**PE P-16:0_18:3**

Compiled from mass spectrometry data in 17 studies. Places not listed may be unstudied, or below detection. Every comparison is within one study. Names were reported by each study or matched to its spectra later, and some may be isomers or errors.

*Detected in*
• blood plasma (Mus musculus): 3 studies
• right ventricle (Ovis aries): 2 studies
• Abram cells (Canis lupus familiaris): 1 study
• Angus cells (Canis lupus familiaris): 1 study
• Bliley cells (Canis lupus familiaris): 1 study
• C2 cells (Canis lupus familiaris): 1 study
• CML10C2 cells (Canis lupus familiaris): 1 study
• CMT12 cells (Canis lupus familiaris): 1 study
• CMT27 cells (Canis lupus familiaris): 1 study
• Cindy-HSA cells (Canis lupus familiaris): 1 study
• D17 cells (Canis lupus familiaris): 1 study
• DH82 cells (Canis lupus familiaris): 1 study
• HMPOS cells (Canis lupus familiaris): 1 study
• Jones cells (Canis lupus familiaris): 1 study
• OSA8 cells (Canis lupus familiaris): 1 study
• PARKS cells (Canis lupus familiaris): 1 study
• STSA-1 cells (Canis lupus familiaris): 1 study
• Tyler1 cells (Canis lupus familiaris): 1 study
• Tyler2 cells (Canis lupus familiaris): 1 study
• Yamane cells (Canis lupus familiaris): 1 study
• HEK293 cells (Homo sapiens): 1 study
• subcutaneous adipose tissue (Homo sapiens): 1 study
• visceral adipose tissue (Homo sapiens): 1 study
• blood plasma (Homo sapiens): 1 study
• MCF-7 cells (Homo sapiens): 1 study
• A549 cells (Homo sapiens): 1 study
• HT-1080 cells (Homo sapiens): 1 study
• heart (Mus musculus): 1 study
• bone marrow-derived macrophages (Mus musculus): 1 study
• lung (Mus musculus): 1 study
• heart ventricle (Mus musculus): 1 study
• white adipose tissue (Myotis lucifugus): 1 study

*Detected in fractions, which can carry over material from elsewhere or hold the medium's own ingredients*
• skeletal muscle, mitochondria (Homo sapiens): 1 study
• kidney cortex, mitochondria (Rattus norvegicus): 1 study

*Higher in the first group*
• dnPI3K transgene (heterozygous) vs non-transgenic, males, in atria of approximately 20-week-old male FVB/N mice: 1.8x (n=10)
• alkylglycerol diet vs standard chow, in dilated cardiomyopathy, in blood plasma of 26-week-old female mice: 2.3x (n=7)
• alkylglycerol diet vs standard chow, in non-transgenic mice, in blood plasma of 26-week-old female mice: 2.1x (n=11)
• TLR2 ligand (48 h) vs untreated, in bone marrow-derived macrophages from male C57BL/6J mice: 2.2x (n=4)
• TLR7 ligand (48 h) vs untreated, in bone marrow-derived macrophages from male C57BL/6J mice: 3.4x (n=4)
• TLR9 ligand (48 h) vs untreated, in bone marrow-derived macrophages from male C57BL/6J mice: 3.4x (n=4)
• TLR2 ligand (48 h) vs no ligand, both preloaded with acetylated LDL, in bone marrow-derived macrophages from male C57BL/6J mice: 1.7x (n=4); this study has 2 more such comparisons
• TLR7 ligand (24 h) vs untreated, in bone marrow-derived macrophages differentiated in culture from C57BL/6J mice: 1.6x (n=4)
• TLR2 ligand (48 h) vs untreated, in bone marrow-derived macrophages differentiated in culture from C57BL/6J mice: 1.8x (n=4)
• TLR7 ligand (48 h) vs untreated, in bone marrow-derived macrophages differentiated in culture from C57BL/6J mice: 2.8x (n=4)
• TLR9 ligand (48 h) vs untreated, in bone marrow-derived macrophages differentiated in culture from C57BL/6J mice: 2x (n=4)
• TLR2 ligand (48 h) vs untreated, TRIF knockout, in bone marrow-derived macrophages from C57BL/6J mice: 2.1x (n=4)
• TLR2 ligand (48 h) vs untreated, in bone marrow-derived macrophages from C57BL/6J mice: 1.9x (n=4)
• TLR4 ligand (48 h) vs untreated, in bone marrow-derived macrophages from C57BL/6J mice: 1.5x (n=4)
• TLR7 ligand (48 h) vs untreated, in bone marrow-derived macrophages from C57BL/6J mice: 2.7x (n=4)
• TLR9 ligand (48 h) vs untreated, in bone marrow-derived macrophages from C57BL/6J mice: 2.1x (n=4)
• TLR4 ligand vs untreated, in bone marrow-derived macrophages from C57BL/6J mice, wild-type: 1.5x (n=4)
• alkylglycerol diet vs standard chow, in dilated cardiomyopathy, in ventricles of 26-week-old female mice: 6.9x (n=7)
• alkylglycerol diet vs standard chow, in non-transgenic mice, in ventricles of 26-week-old female mice: 11x (n=11)
• dilated cardiomyopathy vs non-transgenic, both on standard chow, in ventricles of 26-week-old male mice: 1.8x (n=7)
• alkylglycerol diet vs standard chow, in dilated cardiomyopathy, in ventricles of 26-week-old male mice: 4.3x (n=8)
• alkylglycerol diet vs standard chow, in non-transgenic mice, in ventricles of 26-week-old male mice: 10x (n=7)

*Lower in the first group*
• acetylated LDL preload vs untreated, in bone marrow-derived macrophages from male C57BL/6J mice: 3.3x (n=4)
• TLR3 ligand (48 h) vs untreated, in bone marrow-derived macrophages from male C57BL/6J mice: 2.1x (n=4)
• TLR3 ligand (24 h) vs untreated, in bone marrow-derived macrophages differentiated in culture from C57BL/6J mice: 1.5x (n=4)
• TLR3 ligand (48 h) vs untreated, in bone marrow-derived macrophages differentiated in culture from C57BL/6J mice: 2.7x (n=4)

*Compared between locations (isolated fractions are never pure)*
• visceral vs subcutaneous adipose tissue, obese, in Homo sapiens: 3.2x higher (n=6)